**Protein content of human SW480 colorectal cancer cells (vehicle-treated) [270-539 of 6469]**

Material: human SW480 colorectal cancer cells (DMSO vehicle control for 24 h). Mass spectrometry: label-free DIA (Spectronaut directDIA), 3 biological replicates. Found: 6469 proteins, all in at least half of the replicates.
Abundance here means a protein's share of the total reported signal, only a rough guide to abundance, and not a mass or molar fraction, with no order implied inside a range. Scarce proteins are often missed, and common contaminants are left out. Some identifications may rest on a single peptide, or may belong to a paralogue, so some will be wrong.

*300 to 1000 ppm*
  AARS1 Alanine--tRNA ligase, cytoplasmic
  ABCE1 ATP-binding cassette sub-family E member 1
  ACOT7 Cytosolic acyl coenzyme A thioester hydrolase
  ACP1 Low molecular weight phosphotyrosine protein phosphatase
  ACTBL2 Beta-actin-like protein 2
  ACTR2 Actin-related protein 2
  ACTR3 Actin-related protein 3
  AHSA1 Activator of 90 kDa heat shock protein ATPase homolog 1
  AIFM1 Apoptosis-inducing factor 1, mitochondrial
  ALDH18A1 Delta-1-pyrroline-5-carboxylate synthase
  ALDH7A1 Alpha-aminoadipic semialdehyde dehydrogenase
  ANP32A Acidic leucine-rich nuclear phosphoprotein 32 family member A
  ANXA3 Annexin A3
  ANXA4 Annexin A4
  API5 Apoptosis inhibitor 5
  APRT Adenine phosphoribosyltransferase
  ARCN1 Coatomer subunit delta
  ASNS Asparagine synthetase [glutamine-hydrolyzing]
  ASS1 Argininosuccinate synthase
  ATP2A2 Sarcoplasmic/endoplasmic reticulum calcium ATPase 2
  ATP5F1C ATP synthase F(1) complex subunit gamma, mitochondrial
  BLVRA Biliverdin reductase A
  BZW1 eIF5-mimic protein 2
  C1QBP Complement component 1 Q subcomponent-binding protein, mitochondrial
  CACYBP Calcyclin-binding protein
  CAD Multifunctional protein CAD
  CAP1 Adenylyl cyclase-associated protein 1
  CAPN1 Calpain-1 catalytic subunit
  CAPRIN1 Caprin-1
  CAPZB F-actin-capping protein subunit beta
  CBX3 Chromobox protein homolog 3
  CDC37 Hsp90 co-chaperone Cdc37
  CHMP4B Charged multivesicular body protein 4b
  CMAS N-acylneuraminate cytidylyltransferase
  COPA Coatomer subunit alpha
  COPZ1 Coatomer subunit zeta-1
  COTL1 Coactosin-like protein
  COX4I1 Cytochrome c oxidase subunit 4 isoform 1, mitochondrial
  COX7A2 Cytochrome c oxidase subunit 7A2, mitochondrial
  CPNE1 Copine-1
  CS Citrate synthase, mitochondrial
  CTNNA1 Catenin alpha-1
  CTNNB1 Catenin beta-1
  CTSD Cathepsin D
  DAD1 Dolichyl-diphosphooligosaccharide--protein glycosyltransferase subunit DAD1
  DDB1 DNA damage-binding protein 1
  DDOST Dolichyl-diphosphooligosaccharide--protein glycosyltransferase 48 kDa subunit
  DDX1 ATP-dependent RNA helicase DDX1
  DDX17 Probable ATP-dependent RNA helicase DDX17
  DDX21 Nucleolar RNA helicase 2
  DEK Protein DEK
  DHX15 ATP-dependent RNA helicase DHX15
  DLST Dihydrolipoyllysine-residue succinyltransferase component of 2-oxoglutarate dehydrogenase complex, mitochondrial
  DPYSL2 Dihydropyrimidinase-related protein 2
  DSTN Destrin
  DYNC1H1 Cytoplasmic dynein 1 heavy chain 1
  DYNLRB1 Dynein light chain roadblock-type 1
  EEF1B2 Elongation factor 1-beta
  EFTUD2 116 kDa U5 small nuclear ribonucleoprotein component
  EIF2S1 Eukaryotic translation initiation factor 2 subunit 1
  EIF2S2 Eukaryotic translation initiation factor 2 subunit 2
  EIF3A Eukaryotic translation initiation factor 3 subunit A
  EIF3B Eukaryotic translation initiation factor 3 subunit B
  EIF3C Eukaryotic translation initiation factor 3 subunit C
  EIF3E Eukaryotic translation initiation factor 3 subunit E
  EIF3G Eukaryotic translation initiation factor 3 subunit G
  EIF3H Eukaryotic translation initiation factor 3 subunit H
  EIF3I Eukaryotic translation initiation factor 3 subunit I
  EIF3J Eukaryotic translation initiation factor 3 subunit J
  EIF3L Eukaryotic translation initiation factor 3 subunit L
  EIF4A3 Eukaryotic initiation factor 4A-III
  EIF4G1 Eukaryotic translation initiation factor 4 gamma 1
  EIF4G2 Eukaryotic translation initiation factor 4 gamma 2
  EIF5 Eukaryotic translation initiation factor 5
  EIF6 Eukaryotic translation initiation factor 6
  ELAVL1 ELAV-like protein 1
  ERH Enhancer of rudimentary homolog
  ERP29 Endoplasmic reticulum resident protein 29
  ERP44 Endoplasmic reticulum resident protein 44
  ESYT1 Extended synaptotagmin-1
  ETF1 Eukaryotic peptide chain release factor subunit 1
  ETFA Electron transfer flavoprotein subunit alpha, mitochondrial
  ETFB Electron transfer flavoprotein subunit beta
  FABP5 Fatty acid-binding protein 5
  FBL rRNA 2'-O-methyltransferase fibrillarin
  FDPS Farnesyl pyrophosphate synthase
  FEN1 Flap endonuclease 1
  FH Fumarate hydratase, mitochondrial
  FKBP3 Peptidyl-prolyl cis-trans isomerase FKBP3
  FSCN1 Fascin
  G6PD Glucose-6-phosphate 1-dehydrogenase
  GANAB Neutral alpha-glucosidase AB
  GART Trifunctional purine biosynthetic protein adenosine-3
  GGCT Gamma-glutamylcyclotransferase
  GLOD4 Glyoxalase domain-containing protein 4
  GLRX3 Glutaredoxin-3
  GLUD1 Glutamate dehydrogenase 1, mitochondrial
  GNAS Guanine nucleotide-binding protein G(s) subunit alpha isoforms short
  GSN Gelsolin
  H0YHG0 DnaJ homolog subfamily C member 14
  H1-0 Histone H1.0
  H2BC26 Histone H2B type 3-B
  HADHA Trifunctional enzyme subunit alpha, mitochondrial
  HADHB Trifunctional enzyme subunit beta, mitochondrial
  HARS1 Histidine--tRNA ligase, cytoplasmic
  HM13 Signal peptide peptidase
  HMGB2 High mobility group protein B2
  HMGB3 High mobility group protein B3
  HNRNPA0 Heterogeneous nuclear ribonucleoprotein A0
  HNRNPAB Heterogeneous nuclear ribonucleoprotein A/B
  HNRNPF Heterogeneous nuclear ribonucleoprotein F
  HNRNPH3 Heterogeneous nuclear ribonucleoprotein H3
  HUWE1 E3 ubiquitin-protein ligase HUWE1
  HYOU1 Hypoxia up-regulated protein 1
  IARS1 Isoleucine--tRNA ligase, cytoplasmic
  ILF3 Interleukin enhancer-binding factor 3
  IPO5 Importin-5
  IPO7 Importin-7
  IQGAP1 Ras GTPase-activating-like protein IQGAP1
  IQGAP2 Ras GTPase-activating-like protein IQGAP2
  ITGB1 Integrin beta-1
  KHDRBS1 KH domain-containing, RNA-binding, signal transduction-associated protein 1
  KIF5B Kinesin-1 heavy chain
  LARS1 Leucine--tRNA ligase, cytoplasmic
  LGALS1 Galectin-1
  LIMS1 LIM and senescent cell antigen-like-containing domain protein 1
  LMNB2 Lamin-B2
  LRRC59 Leucine-rich repeat-containing protein 59
  MACROH2A1 Core histone macro-H2A.1
  MAPRE1 Microtubule-associated protein RP/EB family member 1
  MAT2A S-adenosylmethionine synthase isoform type-2
  MATR3 Matrin-3
  MCM4 DNA replication licensing factor MCM4
  MCM6 DNA replication licensing factor MCM6
  MDH1 Malate dehydrogenase, cytoplasmic
  MGST2 Microsomal glutathione S-transferase 2
  MIF Macrophage migration inhibitory factor
  MOB1A MOB kinase activator 1A
  MRTO4 mRNA turnover protein 4 homolog
  MTHFD1 C-1-tetrahydrofolate synthase, cytoplasmic
  MYL9 Myosin regulatory light polypeptide 9
  MYO1C Unconventional myosin-Ic
  MYO1D Unconventional myosin-Id
  NACA Nascent polypeptide-associated complex subunit alpha, muscle-specific form
  NAP1L1 Nucleosome assembly protein 1-like 1
  NIBAN2 Protein Niban 2
  NME1 Nucleoside diphosphate kinase A
  NOP2 28S rRNA (cytosine(4447)-C(5))-methyltransferase
  NPEPPS Puromycin-sensitive aminopeptidase
  NQO1 NAD(P)H dehydrogenase [quinone] 1
  NUMBL Numb-like protein
  NUP205 Nuclear pore complex protein Nup205
  NUTF2 Nuclear transport factor 2
  OAT Ornithine aminotransferase, mitochondrial
  PABPC4 Polyadenylate-binding protein 4
  PABPN1 Polyadenylate-binding protein 2
  PAK2 Serine/threonine-protein kinase PAK 2
  PARP1 Poly [ADP-ribose] polymerase 1
  PCBP1 Poly(rC)-binding protein 1
  PCNA Proliferating cell nuclear antigen
  PDCD6IP Programmed cell death 6-interacting protein
  PDHA1 Pyruvate dehydrogenase E1 component subunit alpha, somatic form, mitochondrial
  PDHB Pyruvate dehydrogenase E1 component subunit beta, mitochondrial
  PEX1 Peroxisomal ATPase PEX1
  PLEC Plectin
  POTEF POTE ankyrin domain family member F
  PPA1 Inorganic pyrophosphatase
  PPID Peptidyl-prolyl cis-trans isomerase D
  PPME1 Protein phosphatase methylesterase 1
  PPP1CA Serine/threonine-protein phosphatase PP1-alpha catalytic subunit
  PPP2R1A Serine/threonine-protein phosphatase 2A 65 kDa regulatory subunit A alpha isoform
  PRKCSH Glucosidase 2 subunit beta
  PRKDC DNA-dependent protein kinase catalytic subunit
  PRMT1 Protein arginine N-methyltransferase 1
  PRPF19 Pre-mRNA-processing factor 19
  PRPF8 Pre-mRNA-processing-splicing factor 8
  PSMA1 Proteasome subunit alpha type-1
  PSMA2 Proteasome subunit alpha type-2
  PSMA3 Proteasome subunit alpha type-3
  PSMA5 Proteasome subunit alpha type-5
  PSMB6 Proteasome subunit beta type-6
  PSMC2 26S proteasome regulatory subunit 7
  PSMC3 26S proteasome regulatory subunit 6A
  PSMC4 26S proteasome regulatory subunit 6B
  PSMC5 26S proteasome regulatory subunit 8
  PSMD1 26S proteasome non-ATPase regulatory subunit 1
  PSMD11 26S proteasome non-ATPase regulatory subunit 11
  PSMD13 26S proteasome non-ATPase regulatory subunit 13
  PSMD2 26S proteasome non-ATPase regulatory subunit 2
  PSMD3 26S proteasome non-ATPase regulatory subunit 3
  PSMD4 26S proteasome non-ATPase regulatory subunit 4
  PSMD8 26S proteasome non-ATPase regulatory subunit 8
  PSPH Phosphoserine phosphatase
  PTPN1 Tyrosine-protein phosphatase non-receptor type 1
  RAB11B Ras-related protein Rab-11B
  RAP1B Ras-related protein Rap-1b
  RARS1 Arginine--tRNA ligase, cytoplasmic
  RBMX RNA-binding motif protein, X chromosome
  RBP1 Retinol-binding protein 1
  RCC2 Protein RCC2
  RCN1 Reticulocalbin-1
  RECQL ATP-dependent DNA helicase Q1
  RHOC Rho-related GTP-binding protein RhoC
  RNH1 Ribonuclease inhibitor
  RPL21 Large ribosomal subunit protein eL21
  RPL26 Large ribosomal subunit protein uL24
  RPL3 Large ribosomal subunit protein uL3
  RPL30 Large ribosomal subunit protein eL30
  RPL35A Large ribosomal subunit protein eL33
  RPL37A Large ribosomal subunit protein eL43
  RPL8 Large ribosomal subunit protein uL2
  RPN2 Dolichyl-diphosphooligosaccharide--protein glycosyltransferase subunit 2
  RPS10-NUDT3 RPS10-NUDT3 readthrough
  RPS11 Small ribosomal subunit protein uS17
  RPS12 Small ribosomal subunit protein eS12
  RPS27 Small ribosomal subunit protein eS27
  RPS29 Small ribosomal subunit protein uS14
  RTCB RNA-splicing ligase RtcB homolog
  S100A2 Protein S100-A2
  S100A4 Protein S100-A4
  SEPTIN9 Septin-9
  SF3B3 Splicing factor 3B subunit 3
  SFN 14-3-3 protein sigma
  SFXN1 Sideroflexin-1
  SH3BGRL3 SH3 domain-binding glutamic acid-rich-like protein 3
  SLC25A24 Mitochondrial adenyl nucleotide antiporter SLC25A24
  SLC25A6 ADP/ATP translocase 3
  SNRNP200 U5 small nuclear ribonucleoprotein 200 kDa helicase
  SNRPA1 U2 small nuclear ribonucleoprotein A'
  SNRPD1 Small nuclear ribonucleoprotein Sm D1
  SNRPD3 Small nuclear ribonucleoprotein Sm D3
  SOD1 Superoxide dismutase [Cu-Zn]
  SOX9 Transcription factor SOX-9
  SRP9 Signal recognition particle 9 kDa protein
  SRSF2 Serine/arginine-rich splicing factor 2
  SRSF3 Serine/arginine-rich splicing factor 3
  SRSF6 Serine/arginine-rich splicing factor 6
  SRSF7 Serine/arginine-rich splicing factor 7
  SSR4 Translocon-associated protein subunit delta
  STMN1 Stathmin
  SUGT1 Protein SGT1 homolog
  TAF15 TATA-binding protein-associated factor 2N
  TAGLN2 Transgelin-2
  TARS1 Threonine--tRNA ligase 1, cytoplasmic
  TBCB Tubulin-folding cofactor B
  TCOF1 Treacle protein
  TFRC Transferrin receptor protein 1
  TLN1 Talin-1
  TMED9 Transmembrane emp24 domain-containing protein 9
  TMX1 Thioredoxin-related transmembrane protein 1
  TNPO1 Transportin-1
  TOMM34 Mitochondrial import receptor subunit TOM34
  TOP1 DNA topoisomerase 1
  TPT1 Translationally-controlled tumor protein
  TUBB6 Tubulin beta-6 chain
  TXNDC17 Thioredoxin domain-containing protein 17
  UBA2 SUMO-activating enzyme subunit 2
  UBE2M NEDD8-conjugating enzyme Ubc12
  UBE2N Ubiquitin-conjugating enzyme E2 N
  UGDH UDP-glucose 6-dehydrogenase
  UGP2 UTP--glucose-1-phosphate uridylyltransferase
  USP5 Ubiquitin carboxyl-terminal hydrolase 5
  VAT1 Synaptic vesicle membrane protein VAT-1 homolog
  VAV2 Guanine nucleotide exchange factor VAV2
  VPS35 Vacuolar protein sorting-associated protein 35
  WDR1 WD repeat-containing protein 1
  XRN2 5'-3' exoribonuclease 2
  YARS1 Tyrosine--tRNA ligase, cytoplasmic
  YWHAH 14-3-3 protein eta
  ZAP70 Tyrosine-protein kinase ZAP-70